== Proteins co-purifying with Sec61β from human HEK293 cells (rows 1–181 of 362) ==

Sec61β is the small tail-anchored subunit of the Sec61 translocon, the channel through which secretory and membrane proteins enter the endoplasmic reticulum. Sec61β was used as bait to pull down associated proteins from HEK293 cells, and the pull-downs were compared with a control pull-down to separate specific partners from background binders.

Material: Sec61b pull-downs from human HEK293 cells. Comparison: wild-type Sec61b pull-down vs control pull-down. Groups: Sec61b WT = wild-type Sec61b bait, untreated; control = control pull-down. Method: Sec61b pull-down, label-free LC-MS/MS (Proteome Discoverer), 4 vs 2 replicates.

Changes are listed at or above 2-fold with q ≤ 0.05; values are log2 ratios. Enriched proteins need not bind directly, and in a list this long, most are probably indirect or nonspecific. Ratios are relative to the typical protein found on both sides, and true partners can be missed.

Of 877 proteins tested, 362 were enriched.

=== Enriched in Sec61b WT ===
symbol,accession,log2 fold change
SEC61B,P60468,+11.0
SAAL1,Q96ER3,+7.6
COPG1,Q9Y678,+7.4
IPO7,O95373,+7.0
IPO9,Q96P70,+6.8
TNPO1,Q92973,+6.7
GBF1,Q92538,+6.5
TNPO3,Q9Y5L0,+6.1
XPO1,O14980,+5.7
VDAC2,P45880,+5.4
GNAI1,P63096,+5.4
COPG2,Q9UBF2,+5.3
SIRT1,Q96EB6,+5.2
CIAO2B,Q9Y3D0,+5.2
CCDC47,Q96A33,+5.2
TBC1D15,Q8TC07,+5.2
COPA,P53621,+5.1
COPB1,P53618,+5.0
TIMM50,Q3ZCQ8,+4.9
ATP2A2,P16615,+4.9
CIAO1,O76071,+4.9
ANAPC7,Q9UJX3,+4.9
TMCO1,Q9UM00,+4.9
PGRMC1,O00264,+4.8
MTOR,P42345,+4.7
GHITM,Q9H3K2,+4.7
SEC62,Q99442,+4.7
HACD3,Q9P035,+4.6
MTCH2,Q9Y6C9,+4.6
ARCN1,P48444,+4.6
ZW10,O43264,+4.5
GNB1,P62873,+4.4
SLC25A11,Q02978,+4.4
PEX19,P40855,+4.3
RNH1,P13489,+4.3
EIF2B3,Q9NR50,+4.2
CDK5RAP3,Q96JB5,+4.2
SNAP23,O00161,+4.2
RRP1,P56182,+4.2
ESYT2,A0FGR8,+4.1
SLC16A1,P53985,+4.1
ATP1A1,P05023,+4.1
RPN1,P04843,+4.1
ERGIC1,Q969X5,+4.0
PPP1CC,P36873,+4.0
GCN1,Q92616,+4.0
STT3A,P46977,+4.0
SRPRB,Q9Y5M8,+4.0
KPNB1,Q14974,+3.9
HAT1,O14929,+3.9
ATAD1,Q8NBU5,+3.9
GPRASP2,Q96D09,+3.8
AUP1,Q9Y679,+3.8
NDUFA4,O00483,+3.8
NDUFB10,O96000,+3.8
EXOC7,Q9UPT5,+3.8
DNAJC11,Q9NVH1,+3.7
NCAPD2,Q15021,+3.7
EMD,P50402,+3.6
DNAJA2,O60884,+3.6
VPS33A,Q96AX1,+3.6
XPO5,Q9HAV4,+3.5
SSR2,P43308,+3.5
PPP6C,O00743,+3.5
PELO,Q9BRX2,+3.5
TUBGCP2,Q9BSJ2,+3.5
HADHB,P55084,+3.4
CIP2A,Q8TCG1,+3.4
CSE1L,P55060,+3.4
MAGED2,Q9UNF1,+3.4
EXOC5,O00471,+3.4
AFG3L2,Q9Y4W6,+3.3
DNAJA1,P31689,+3.3
NUP155,O75694,+3.3
COPB2,P35606,+3.3
RCN2,Q14257,+3.3
ERLIN1,O75477,+3.2
CERS6,Q6ZMG9,+3.2
LIN7A,O14910,+3.2
MBOAT7,Q96N66,+3.2
PPM1G,O15355,+3.1
PPP6R3,Q5H9R7,+3.1
ATP1A3,P13637,+3.1
DDOST,P39656,+3.1
RBBP7,Q16576,+3.1
SLC25A10,Q9UBX3,+3.1
DCAF8,Q5TAQ9,+3.1
KIF5C,O60282,+3.1
HADHA,P40939,+3.1
IPO5,O00410,+3.1

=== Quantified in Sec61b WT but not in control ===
gene,accession,replicates detected
IPO4,Q8TEX9,4/4
SEC61A1,P61619,4/4
FANCD2,Q9BXW9,4/4
TNPO2,O14787,4/4
GK,P32189,4/4
IPO8,O15397,4/4
ARFGAP1,Q8N6T3,4/4
AK6,Q9Y3D8,4/4
CD59,P13987,4/4
SPTLC1,O15269,4/4
GNAI3,P08754,4/4
MTX2,O75431,4/4
PGRMC2,O15173,4/4
QKI,Q96PU8,4/4
RABL3,Q5HYI8,4/4
IPO11,Q9UI26,4/4
ARMCX3,Q9UH62,4/4
GLMN,Q92990,4/4
MTX1,Q13505,4/4
COG6,Q9Y2V7,4/4
GPC4,O75487,4/4
COG5,Q9UP83,4/4
ABCD3,P28288,4/4
SLC1A5,Q15758,4/4
FAR1,Q8WVX9,4/4
XPO4,Q9C0E2,4/4
COG4,Q9H9E3,4/4
UBE2Q1,Q7Z7E8,4/4
MON2,Q7Z3U7,4/4
VPS18,Q9P253,4/4
PJA2,O43164,4/4
CAND2,O75155,4/4
PPP6R1,Q9UPN7,4/4
GPX8,Q8TED1,4/4
DDX20,Q9UHI6,4/4
XPO7,Q9UIA9,4/4
YIPF5,Q969M3,4/4
ECD,O95905,4/4
TTF2,Q9UNY4,4/4
JUP,P14923,4/4
DDHD2,O94830,4/4
ERGIC3,Q9Y282,4/4
SPTLC2,O15270,4/4
RMDN3,Q96TC7,4/4
UFSP2,Q9NUQ7,4/4
ARFGEF2,Q9Y6D5,4/4
MMS19,Q96T76,4/4
CDC27,P30260,4/4
GRWD1,Q9BQ67,4/4
ARFGEF1,Q9Y6D6,4/4
TBC1D9B,Q66K14,4/4
HLA-B,P01889,4/4
SSNA1,O43805,4/4
RANBP2,P49792,4/4
GNB2,P62879,4/4
COG2,Q14746,4/4
EXOC6,Q8TAG9,4/4
CLPTM1,O96005,4/4
NUP85,Q9BW27,4/4
SLC38A1,Q9H2H9,4/4
BTAF1,O14981,4/4
GNG10,P50151,4/4
ACBD3,Q9H3P7,4/4
NBAS,A2RRP1,4/4
USE1,Q9NZ43,4/4
RABGAP1,Q9Y3P9,4/4
GPC1,P35052,4/4
HAX1,O00165,4/4
IPO13,O94829,4/4
GAP43,P17677,4/4
COG3,Q96JB2,4/4
RADIL,Q96JH8,4/4
LTN1,O94822,4/4
TCF25,Q9BQ70,4/4
PNKD,Q8N490,4/4
HEATR6,Q6AI08,4/4
TM9SF2,Q99805,4/4
GNAS,P63092,4/4
CASK,O14936,4/4
THADA,Q6YHU6,4/4
GNPAT,O15228,4/4
STX18,Q9P2W9,4/4
GNB4,Q9HAV0,4/4
SLC25A22,Q9H936,4/4
EVI5,O60447,4/4
SFXN4,Q6P4A7,4/4
DGKE,P52429,4/4
DYNLL2,Q96FJ2,4/4
NUP205,Q92621,4/4
UBE2G2,P60604,4/4
MTHFR,P42898,4/4

Alongside the bait, the translocon subunit SEC61A1 is detected only with Sec61β, and neighbouring ER machinery such as SEC62, CCDC47, TMCO1 and RPN2 is enriched. COPI coat subunits (COPA, COPB1, COPG1, COPG2) and the COPI regulators GBF1 and ARFGAP1 also stand out, as does a large set of nuclear transport receptors (importins, transportins, XPO1), which often co-purify with hydrophobic or overexpressed baits. Mitochondrial membrane proteins such as VDAC2, MTCH2 and TIMM50 may reflect co-purifying membranes rather than direct binding.